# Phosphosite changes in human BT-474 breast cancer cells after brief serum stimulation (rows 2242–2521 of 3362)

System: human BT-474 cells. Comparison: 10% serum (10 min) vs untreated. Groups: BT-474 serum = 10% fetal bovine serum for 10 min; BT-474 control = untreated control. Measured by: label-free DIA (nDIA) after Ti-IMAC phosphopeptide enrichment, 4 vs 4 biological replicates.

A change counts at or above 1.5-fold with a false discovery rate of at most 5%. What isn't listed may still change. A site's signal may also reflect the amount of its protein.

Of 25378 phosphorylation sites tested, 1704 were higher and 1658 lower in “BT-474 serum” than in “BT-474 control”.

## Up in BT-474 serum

| symbol | site | accession | fold | same direction in | q |
| --- | --- | --- | --- | --- | --- |
| RSBN1L | S96 | Q6PCB5 | 2.2-fold | 4/4 | 0.01 |
| ZC3H12A | S535 | Q5D1E8 | 2.2-fold | 4/4 | 0.03 |
| NCOR2 | S1066 | Q9Y618 | 2.2-fold | 4/4 | 0.0005 |
| RREB1 | S175 | Q92766 | 2.2-fold | 4/4 | 0.002 |
| GAB1 | Y259 | Q13480 | 2.2-fold | 4/4 | 0.02 |
| NHSL3 | S612 | Q9P206 | 2.2-fold | 4/4 | 0.03 |
| MCM3AP | S114 | O60318 | 2.2-fold | 4/4 | 0.004 |
| EPN3 | S393 | Q9H201 | 2.2-fold | 4/4 | 0.0001 |
| NELFE | S131 | P18615 | 2.2-fold | 4/4 | 0.0002 |
| SASS6 | T495 | Q6UVJ0 | 2.2-fold | 4/4 | 0.04 |
| C6orf132 | S279 | Q5T0Z8 | 2.2-fold | 4/4 | 0.0009 |
| C6orf132 | S275 | Q5T0Z8 | 2.2-fold | 4/4 | 0.0009 |
| DDX20 | T552 | Q9UHI6 | 2.2-fold | 4/4 | 0.01 |
| WDR44 | T271 | Q5JSH3 | 2.2-fold | 4/4 | 0.001 |
| MAPKBP1 | S1314 | O60336 | 2.2-fold | 4/4 | 0.02 |
| MISP | S575 | Q8IVT2 | 2.2-fold | 4/4 | 0.002 |
| KIAA1217 | S809 | Q5T5P2 | 2.2-fold | 4/4 | 0.05 |
| YAF2 | S57 | Q8IY57 | 2.2-fold | 4/4 | 0.01 |
| WDR24 | S496 | Q96S15 | 2.2-fold | 4/4 | 0.004 |
| GPRIN1 | S776 | Q7Z2K8 | 2.2-fold | 4/4 | 0.02 |
| SENP3 | S44 | Q9H4L4 | 2.2-fold | 4/4 | 0.04 |
| PRCC | S241 | Q92733 | 2.2-fold | 4/4 | 0.01 |
| ZC3H13 | S1364 | Q5T200 | 2.2-fold | 4/4 | 0.0004 |
| PLIN3 | S130 | O60664 | 2.2-fold | 4/4 | 0.01 |
| RNF25 | S450 | Q96BH1 | 2.1-fold | 4/4 | 0.02 |
| ARHGEF11 | T1462 | O15085 | 2.1-fold | 4/4 | 0.02 |
| TRIOBP | S1796 | Q9H2D6 | 2.1-fold | 4/4 | 0.004 |
| NUP98 | S623 | P52948 | 2.1-fold | 4/4 | 0.01 |
| AAK1 | S637 | Q2M2I8 | 2.1-fold | 4/4 | 0.002 |
| ATF7 | T101 | P17544 | 2.1-fold | 4/4 | 0.008 |
| NAB2 | S479 | Q15742 | 2.1-fold | 4/4 | 0.002 |
| TBC1D10B | S707 | Q4KMP7 | 2.1-fold | 4/4 | 0.002 |
| GSK3B | T390 | P49841 | 2.1-fold | 4/4 | 0.001 |
| RIN1 | S210 | Q13671 | 2.1-fold | 4/4 | 0.05 |
| PEAK1 | S572 | Q9H792 | 2.1-fold | 4/4 | 0.01 |
| ZFP3 | S63 | Q96NJ6 | 2.1-fold | 4/4 | 0.02 |
| TP53BP1 | S366 | Q12888 | 2.1-fold | 4/4 | 0.0006 |
| FBH1 | S126 | Q8NFZ0 | 2.1-fold | 4/4 | 0.01 |
| FAM83H | S759 | Q6ZRV2 | 2.1-fold | 4/4 | 0.02 |
| HDAC7 | S486 | Q8WUI4 | 2.1-fold | 4/4 | 0.02 |
| WIZ | T1213 | O95785 | 2.1-fold | 4/4 | 0.02 |
| PRKAG2 | S65 | Q9UGJ0 | 2.1-fold | 4/4 | 0.03 |
| FBRSL1 | S728 | Q9HCM7 | 2.1-fold | 4/4 | 0.008 |
| ATP13A3 | Y94 | Q9H7F0 | 2.1-fold | 4/4 | 0.02 |
| WASHC2A | S284 | Q641Q2 | 2.1-fold | 4/4 | 0.04 |
| ARHGEF18 | S1312 | Q6ZSZ5 | 2.1-fold | 4/4 | 0.001 |
| ZNF687 | T377 | Q8N1G0 | 2.1-fold | 4/4 | 0.0002 |
| SAMD4B | S607 | Q5PRF9 | 2.1-fold | 4/4 | 0.004 |
| CBLL1 | S201 | Q75N03 | 2.1-fold | 4/4 | 0.0003 |
| RGS12 | S172 | O14924 | 2.1-fold | 4/4 | 0.04 |
| CTIF | S299 | O43310 | 2.1-fold | 4/4 | 0.0001 |
| PRPF40A | T948 | O75400 | 2.1-fold | 4/4 | 0.01 |
| FOXK2 | S239 | Q01167 | 2.1-fold | 4/4 | 0.03 |
| CRACD | T971 | Q6ZU35 | 2.1-fold | 4/4 | 0.008 |
| CRACD | S975 | Q6ZU35 | 2.1-fold | 4/4 | 0.008 |
| ADNP2 | S1024 | Q6IQ32 | 2.1-fold | 4/4 | 0.04 |
| JPT1 | S28 | Q9UK76 | 2.1-fold | 4/4 | 0.002 |
| RBPMS | T118 | Q93062 | 2.1-fold | 4/4 | 0.003 |
| PLCB3 | S537 | Q01970 | 2.1-fold | 4/4 | 0.001 |
| DUSP16 | S446 | Q9BY84 | 2.1-fold | 4/4 | 0.01 |
| CTDSPL2 | S104 | Q05D32 | 2.1-fold | 4/4 | 0.0002 |
| RANBP2 | S1869 | P49792 | 2.1-fold | 4/4 | 0.001 |
| STK10 | T952 | O94804 | 2.1-fold | 4/4 | 0.0007 |
| SRRM2 | T2289 | Q9UQ35 | 2.1-fold | 4/4 | 0.01 |
| ARHGAP5 | S1124 | Q13017 | 2.1-fold | 4/4 | 0.002 |
| ARHGAP29 | S913 | Q52LW3 | 2.1-fold | 4/4 | 0.0003 |
| TOM1 | S160 | O60784 | 2.1-fold | 4/4 | 0.001 |
| SHANK2 | S1613 | Q9UPX8 | 2.1-fold | 4/4 | 0.0001 |
| PPHLN1 | S110 | Q8NEY8 | 2.1-fold | 4/4 | 0.0005 |
| LSR | S464 | Q86X29 | 2.1-fold | 4/4 | 0.0001 |
| RETREG3 | T10 | Q86VR2 | 2.1-fold | 4/4 | 0.0005 |
| MISP | S78 | Q8IVT2 | 2.1-fold | 4/4 | 0.007 |
| CHEK1 | S280 | O14757 | 2.1-fold | 4/4 | 0.0008 |
| TNRC6C | T780 | Q9HCJ0 | 2.1-fold | 4/4 | 0.04 |
| TMX1 | S226 | Q9H3N1 | 2.1-fold | 4/4 | 0.01 |
| EXPH5 | S643 | Q8NEV8 | 2.1-fold | 4/4 | 0.002 |
| LIMD1 | S424 | Q9UGP4 | 2.1-fold | 4/4 | 0.0002 |
| UTP14A | S434 | Q9BVJ6 | 2.1-fold | 4/4 | 0.003 |
| SIPA1L3 | S1433 | O60292 | 2.1-fold | 4/4 | 0.004 |
| SMC5 | S35 | Q8IY18 | 2.1-fold | 4/4 | 0.0002 |
| ATF2 | S90 | P15336 | 2.1-fold | 4/4 | 0.03 |
| RPS20 | T9 | P60866 | 2.1-fold | 4/4 | 0.0008 |
| CDC42EP3 | S100 | Q9UKI2 | 2.1-fold | 4/4 | 0.05 |
| LAD1 | S356 | O00515 | 2.1-fold | 4/4 | 0.0003 |
| DNMT3B | T383 | Q9UBC3 | 2.1-fold | 4/4 | 0.05 |
| ITPRID2 | S1161 | P28290 | 2.1-fold | 4/4 | 0.01 |
| AKAP13 | S2709 | Q12802 | 2.1-fold | 4/4 | 0.0006 |
| ARID3A | S372 | Q99856 | 2.1-fold | 4/4 | 0.02 |
| SRGAP2 | S994 | O75044 | 2.1-fold | 4/4 | 0.0003 |
| GAB2 | S148 | Q9UQC2 | 2.1-fold | 4/4 | 0.04 |
| RAVER1 | S524 | Q8IY67 | 2.1-fold | 4/4 | 0.01 |
| AKAP11 | S448 | Q9UKA4 | 2.1-fold | 4/4 | 0.0008 |
| ZNF800 | S317 | Q2TB10 | 2.1-fold | 4/4 | 0.02 |
| DUSP16 | S501 | Q9BY84 | 2.1-fold | 4/4 | 0.0002 |
| TP53BP1 | T1609 | Q12888 | 2.1-fold | 4/4 | 0.04 |
| TULP4 | S1343 | Q9NRJ4 | 2-fold | 4/4 | 0.002 |
| CDC25B | S249 | P30305 | 2-fold | 4/4 | 0.003 |
| KDM3B | T614 | Q7LBC6 | 2-fold | 4/4 | 0.04 |
| PRAG1 | S745 | Q86YV5 | 2-fold | 4/4 | 0.0001 |
| RAI14 | S300 | Q9P0K7 | 2-fold | 4/4 | 0.03 |
| NFATC3 | S366 | Q12968 | 2-fold | 4/4 | 0.004 |
| BCL7C | S156 | Q8WUZ0 | 2-fold | 4/4 | 0.008 |
| ZNF280D | S104 | Q6N043 | 2-fold | 4/4 | 0.0002 |
| ATF2 | T69 | P15336 | 2-fold | 4/4 | 0.001 |
| TENT2 | S116 | Q6PIY7 | 2-fold | 4/4 | 0.01 |
| BCAR3 | S363 | O75815 | 2-fold | 4/4 | 0.05 |
| ZC3H3 | S383 | Q8IXZ2 | 2-fold | 4/4 | 0.0003 |
| NUP153 | S338 | P49790 | 2-fold | 4/4 | 0.0007 |
| NUP35 | T48 | Q8NFH5 | 2-fold | 4/4 | 0.005 |
| MATR3 | S188 | P43243 | 2-fold | 4/4 | 0.0001 |
| ZBTB11 | S511 | O95625 | 2-fold | 4/4 | 0.03 |
| SSBP4 | T355 | Q9BWG4 | 2-fold | 4/4 | 0.008 |
| BBX | S159 | Q8WY36 | 2-fold | 4/4 | 0.003 |
| SETX | S1366 | Q7Z333 | 2-fold | 4/4 | 0.001 |
| POM121 | S715 | Q96HA1 | 2-fold | 4/4 | 0.0009 |
| GFER | S59 | P55789 | 2-fold | 4/4 | 0.02 |
| NUP98 | T1070 | P52948 | 2-fold | 4/4 | 0.001 |
| TRRAP | S2051 | Q9Y4A5 | 2-fold | 4/4 | 0.0005 |
| ZDHHC5 | T659 | Q9C0B5 | 2-fold | 4/4 | 0.004 |
| ANKRD17 | S1696 | O75179 | 2-fold | 4/4 | 0.03 |
| PRAG1 | S148 | Q86YV5 | 2-fold | 4/4 | 0.03 |
| SAMD4B | S600 | Q5PRF9 | 2-fold | 4/4 | 0.02 |
| RPS6KB1 | S441 | P23443 | 2-fold | 4/4 | 0.005 |
| MAPT | S428 | P10636 | 2-fold | 4/4 | 0.005 |
| MORC3 | S503 | Q14149 | 2-fold | 4/4 | 0.02 |
| SOS1 | S1134 | Q07889 | 2-fold | 4/4 | 0.0002 |
| ZNF385A | S384 | Q96PM9 | 2-fold | 4/4 | 0.006 |
| EIF4ENIF1 | S374 | Q9NRA8 | 2-fold | 4/4 | 0.007 |
| STAU2 | S440 | Q9NUL3 | 2-fold | 4/4 | 9e-05 |
| PAK1 | T212 | Q13153 | 2-fold | 4/4 | 0.002 |
| TMPO | S310 | P42166 | 2-fold | 4/4 | 0.0002 |
| C2orf49 | S193 | Q9BVC5 | 2-fold | 4/4 | 0.004 |
| TNKS1BP1 | T386 and/or S387 | Q9C0C2 | 2-fold | 4/4 | 0.04 |
| EPN1 | S454 | Q9Y6I3 | 2-fold | 4/4 | 4e-05 |
| NBEAL2 | T1867 | Q6ZNJ1 | 2-fold | 4/4 | 0.002 |
| CARMIL1 | S1254 | Q5VZK9 | 2-fold | 4/4 | 0.002 |
| CENPC | S528 | Q03188 | 2-fold | 4/4 | 0.02 |
| TGIF1 | S247 | Q15583 | 2-fold | 4/4 | 0.02 |
| ABL1 | S977 | P00519 | 2-fold | 4/4 | 0.0005 |
| MEPCE | S152 | Q7L2J0 | 2-fold | 4/4 | 0.0005 |

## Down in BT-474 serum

| gene name | residue | accession | fold | same direction in | q |
| --- | --- | --- | --- | --- | --- |
| MIA2 | T1179 | Q96PC5 | 2.3-fold | 4/4 | 0.04 |
| SLC26A6 | S616 | Q9BXS9 | 2.3-fold | 4/4 | 0.02 |
| ERBB2 | S1083 | P04626 | 2.3-fold | 4/4 | 0.0006 |
| UNC13B | S232 | O14795 | 2.3-fold | 4/4 | 0.002 |
| ECT2 | S891 | Q9H8V3 | 2.3-fold | 4/4 | 0.05 |
| TOPBP1 | T1062 | Q92547 | 2.3-fold | 4/4 | 0.03 |
| TRIOBP | Y1945 | Q9H2D6 | 2.3-fold | 4/4 | 0.03 |
| KIFC3 | S817 | Q9BVG8 | 2.2-fold | 4/4 | 0.01 |
| STIP1 | S16 | P31948 | 2.2-fold | 4/4 | 0.0003 |
| ARFGEF2 | S214 | Q9Y6D5 | 2.2-fold | 4/4 | 0.03 |
| SH3PXD2A | S1038 | Q5TCZ1 | 2.2-fold | 4/4 | 0.002 |
| KDM2A | T844 | Q9Y2K7 | 2.2-fold | 4/4 | 0.05 |
| JUNB | S251 | P17275 | 2.2-fold | 4/4 | 0.04 |
| TSC1 | S584 | Q92574 | 2.2-fold | 4/4 | 0.03 |
| RCOR3 | S234 | Q9P2K3 | 2.2-fold | 4/4 | 0.03 |
| AHNAK | Y61 | Q09666 | 2.2-fold | 4/4 | 0.005 |
| HYCC1 | S321 | Q9BYI3 | 2.2-fold | 4/4 | 0.008 |
| MVB12A | S232 | Q96EY5 | 2.2-fold | 4/4 | 0.003 |
| MYO9A | S2425 | B2RTY4 | 2.2-fold | 4/4 | 0.006 |
| EXOC4 | S226 | Q96A65 | 2.2-fold | 4/4 | 0.04 |
| RPAP2 | S429 | Q8IXW5 | 2.2-fold | 4/4 | 0.01 |
| EMSY | S818 | Q7Z589 | 2.2-fold | 4/4 | 0.01 |
| TJP1 | S1051 | Q07157 | 2.2-fold | 4/4 | 0.003 |
| PRR12 | S1077 | Q9ULL5 | 2.2-fold | 4/4 | 0.0004 |
| HIVEP1 | S681 | P15822 | 2.2-fold | 4/4 | 0.0002 |
| BCAS3 | S850 | Q9H6U6 | 2.2-fold | 4/4 | 0.01 |
| SIK3 | T1217 | Q9Y2K2 | 2.2-fold | 4/4 | 0.006 |
| DYNC1H1 | S4162 | Q14204 | 2.2-fold | 4/4 | 0.05 |
| CEP131 | S146 | Q9UPN4 | 2.2-fold | 4/4 | 0.02 |
| CTNNA1 | S898 | P35221 | 2.2-fold | 4/4 | 0.02 |
| ARFGAP2 | S432 | Q8N6H7 | 2.2-fold | 4/4 | 0.0002 |
| PRRC2A | T517 | P48634 | 2.2-fold | 4/4 | 0.001 |
| AHNAK | S3294 | Q09666 | 2.2-fold | 4/4 | 0.01 |
| EHBP1 | T694 | Q8NDI1 | 2.2-fold | 4/4 | 0.02 |
| BCAS1 | S552 | O75363 | 2.2-fold | 4/4 | 0.0003 |
| RPGR | S961 | Q92834 | 2.2-fold | 4/4 | 0.008 |
| MAST2 | S1240 | Q6P0Q8 | 2.2-fold | 4/4 | 0.02 |
| TPD52L1 | S149 | Q16890 | 2.2-fold | 4/4 | 0.001 |
| SHANK2 | T940 | Q9UPX8 | 2.2-fold | 4/4 | 6e-05 |
| FOXK1 | S257 | P85037 | 2.2-fold | 4/4 | 0.001 |
| SYTL2 | S316 | Q9HCH5 | 2.2-fold | 4/4 | 0.01 |
| KMT2E | T1074 | Q8IZD2 | 2.2-fold | 4/4 | 0.03 |
| GIGYF2 | S139 | Q6Y7W6 | 2.2-fold | 4/4 | 0.003 |
| MEX3A | S338 | A1L020 | 2.2-fold | 4/4 | 0.001 |
| ARHGEF28 | S1538 | Q8N1W1 | 2.2-fold | 4/4 | 0.005 |
| XPR1 | S668 | Q9UBH6 | 2.2-fold | 4/4 | 0.006 |
| SHANK2 | S1052 | Q9UPX8 | 2.2-fold | 4/4 | 0.002 |
| MATR3 | S41 | P43243 | 2.2-fold | 4/4 | 0.03 |
| AHNAK | S5293 | Q09666 | 2.2-fold | 4/4 | 0.0005 |
| MYO9B | S1331 | Q13459 | 2.2-fold | 4/4 | 0.02 |
| ITPRID2 | S330 | P28290 | 2.2-fold | 4/4 | 0.007 |
| LARP1 | S868 | Q6PKG0 | 2.2-fold | 4/4 | 0.02 |
| RHBDF2 | S129 | Q6PJF5 | 2.2-fold | 4/4 | 0.007 |
| AFDN | S216 | P55196 | 2.2-fold | 4/4 | 0.0002 |
| BRIP1 | S206 | Q9BX63 | 2.2-fold | 4/4 | 0.02 |
| CASKIN2 | S358 | Q8WXE0 | 2.2-fold | 4/4 | 0.002 |
| INPPL1 | S1131 | O15357 | 2.2-fold | 4/4 | 0.002 |
| DDX3X | S90 | O00571 | 2.2-fold | 4/4 | 0.004 |
| AHNAK | S1324 | Q09666 | 2.2-fold | 4/4 | 0.01 |
| TJP1 | S1111 | Q07157 | 2.2-fold | 4/4 | 8e-05 |
| AFDN | T533 | P55196 | 2.2-fold | 4/4 | 0.04 |
| PURB | S8 | Q96QR8 | 2.2-fold | 4/4 | 0.02 |
| PURB | S6 | Q96QR8 | 2.2-fold | 4/4 | 0.02 |
| HYCC1 | S453 | Q9BYI3 | 2.2-fold | 4/4 | 0.0009 |
| MARCHF7 | S288 | Q9H992 | 2.1-fold | 4/4 | 0.03 |
| FAM83G | S650 | A6ND36 | 2.1-fold | 4/4 | 0.04 |
| PRR14 | T194 | Q9BWN1 | 2.1-fold | 4/4 | 0.006 |
| MEX3C | S537 | Q5U5Q3 | 2.1-fold | 4/4 | 0.05 |
| CD2AP | S256 | Q9Y5K6 | 2.1-fold | 4/4 | 0.03 |
| YIF1B | T13 | Q5BJH7 | 2.1-fold | 4/4 | 0.0009 |
| ANKLE2 | S866 | Q86XL3 | 2.1-fold | 4/4 | 0.01 |
| ARHGEF26 | T370 | Q96DR7 | 2.1-fold | 4/4 | 0.01 |
| SHANK2 | S1380 | Q9UPX8 | 2.1-fold | 4/4 | 0.006 |
| CDC42EP1 | S350 | Q00587 | 2.1-fold | 4/4 | 0.005 |
| SSH3 | S602 | Q8TE77 | 2.1-fold | 4/4 | 0.0002 |
| RASAL2 | S89 | Q9UJF2 | 2.1-fold | 4/4 | 0.02 |
| TIPIN | S222 | Q9BVW5 | 2.1-fold | 4/4 | 0.04 |
| NHSL3 | S138 | Q9P206 | 2.1-fold | 4/4 | 0.03 |
| PCBP1 | S173 | Q15365 | 2.1-fold | 4/4 | 0.0001 |
| PAICS | S274 | P22234 | 2.1-fold | 4/4 | 0.02 |
| AKAP13 | S2720 | Q12802 | 2.1-fold | 4/4 | 0.008 |
| PALB2 | T809 | Q86YC2 | 2.1-fold | 4/4 | 0.03 |
| PLEKHA7 | T1037 | Q6IQ23 | 2.1-fold | 4/4 | 0.05 |
| PDE5A | S86 | O76074 | 2.1-fold | 4/4 | 0.03 |
| PREX1 | S1001 | Q8TCU6 | 2.1-fold | 4/4 | 0.01 |
| CHMP5 | S86 | Q9NZZ3 | 2.1-fold | 4/4 | 0.0007 |
| TIAM1 | S726 | Q13009 | 2.1-fold | 4/4 | 0.004 |
| MGRN1 | S515 | O60291 | 2.1-fold | 4/4 | 0.0003 |
| ARHGAP29 | S98 | Q52LW3 | 2.1-fold | 4/4 | 0.002 |
| FGD1 | S816 | P98174 | 2.1-fold | 4/4 | 0.01 |
| EGFR | S1166 | P00533 | 2.1-fold | 4/4 | 0.03 |
| POLL | S177 | Q9UGP5 | 2.1-fold | 4/4 | 0.01 |
| NHSL2 | S1214 | Q5HYW2 | 2.1-fold | 4/4 | 0.009 |
| TBC1D22B | S58 | Q9NU19 | 2.1-fold | 4/4 | 0.04 |
| CASKIN1 | S724 | Q8WXD9 | 2.1-fold | 4/4 | 0.05 |
| JRK | S457 | O75564 | 2.1-fold | 4/4 | 0.01 |
| MVB12A | S170 | Q96EY5 | 2.1-fold | 4/4 | 0.0001 |
| PEAK1 | S826 | Q9H792 | 2.1-fold | 4/4 | 0.02 |
| PTBP1 | S490 | P26599 | 2.1-fold | 4/4 | 0.006 |
| IQSEC2 | S412 | Q5JU85 | 2.1-fold | 4/4 | 0.007 |
| SMTN | S792 | P53814 | 2.1-fold | 4/4 | 0.004 |
| MCM4 | S326 | P33991 | 2.1-fold | 4/4 | 0.007 |
| RGL2 | S622 | O15211 | 2.1-fold | 4/4 | 0.01 |
| DDX3X | S612 | O00571 | 2.1-fold | 4/4 | 0.01 |
| RRP1B | T728 | Q14684 | 2.1-fold | 4/4 | 0.005 |
| ATXN2 | S554 | Q99700 | 2.1-fold | 4/4 | 0.01 |
| CAMK2B | S499 | Q13554 | 2.1-fold | 4/4 | 0.03 |
| ANKRD28 | S1011 | O15084 | 2.1-fold | 4/4 | 0.0007 |
| ARHGEF26 | S422 | Q96DR7 | 2.1-fold | 4/4 | 0.002 |
| ABL2 | S817 | P42684 | 2.1-fold | 4/4 | 0.01 |
| PLEKHA6 | S716 | Q9Y2H5 | 2.1-fold | 4/4 | 0.03 |
| SIPA1L3 | S100 | O60292 | 2.1-fold | 4/4 | 0.02 |
| LAS1L | S641 | Q9Y4W2 | 2.1-fold | 4/4 | 0.0008 |
| ZHX2 | S719 | Q9Y6X8 | 2.1-fold | 4/4 | 0.003 |
| STXBP4 | S463 | Q6ZWJ1 | 2.1-fold | 4/4 | 0.005 |
| MOB1A | S2 | Q9H8S9 | 2.1-fold | 4/4 | 0.005 |
| GPHN | T286 | Q9NQX3 | 2.1-fold | 4/4 | 0.03 |
| PRPSAP2 | T5 | O60256 | 2.1-fold | 4/4 | 0.009 |
| CAMK2A | T286 | Q9UQM7 | 2.1-fold | 4/4 | 0.03 |
| ZDHHC5 | S398 | Q9C0B5 | 2.1-fold | 4/4 | 0.04 |
| BRSK2 | S393 | Q8IWQ3 | 2.1-fold | 4/4 | 0.05 |
| PTPN12 | S435 | Q05209 | 2.1-fold | 4/4 | 0.0006 |
| RAI1 | S1122 | Q7Z5J4 | 2.1-fold | 4/4 | 0.0007 |
| NCOR2 | S2426 | Q9Y618 | 2.1-fold | 4/4 | 0.05 |
| TBK1 | S716 | Q9UHD2 | 2-fold | 4/4 | 0.002 |
| PTPN9 | S324 | P43378 | 2-fold | 4/4 | 0.02 |
| NCOR2 | S121 | Q9Y618 | 2-fold | 4/4 | 0.003 |
| HOMER3 | S120 | Q9NSC5 | 2-fold | 4/4 | 0.009 |
| STIM1 | S608 | Q13586 | 2-fold | 4/4 | 0.0005 |
| RAPGEF1 | S253 | Q13905 | 2-fold | 4/4 | 0.01 |
| SCRIB | S1226 | Q14160 | 2-fold | 4/4 | 0.003 |
| COPG1 | T594 | Q9Y678 | 2-fold | 4/4 | 0.05 |
| RANBP2 | S1456 | P49792 | 2-fold | 4/4 | 0.007 |
| KMT2A | S2121 | Q03164 | 2-fold | 4/4 | 0.01 |
| TBC1D22B | S116 | Q9NU19 | 2-fold | 4/4 | 0.001 |
| WFS1 | S32 | O76024 | 2-fold | 4/4 | 0.0009 |
| TRAPPC14 | T541 | Q8WVR3 | 2-fold | 4/4 | 0.05 |
| ARHGAP39 | Y648 | Q9C0H5 | 2-fold | 4/4 | 0.02 |
| ARID5A | S23 | Q03989 | 2-fold | 4/4 | 0.05 |
| LRFN4 | S610 | Q6PJG9 | 2-fold | 4/4 | 0.009 |